Title: NCU09688 (AP-1 complex subunit mu), Neurospora crassa [Q7RVT3]

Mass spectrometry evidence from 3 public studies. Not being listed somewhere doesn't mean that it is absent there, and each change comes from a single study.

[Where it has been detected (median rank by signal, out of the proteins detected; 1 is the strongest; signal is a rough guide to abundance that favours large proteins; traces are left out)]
mycelium  #900 of 3600 (1 study)
cultured cells  #1400 of 3200 (2 studies, 1300 to 1400)
conidia  #1600 of 3600 (1 study)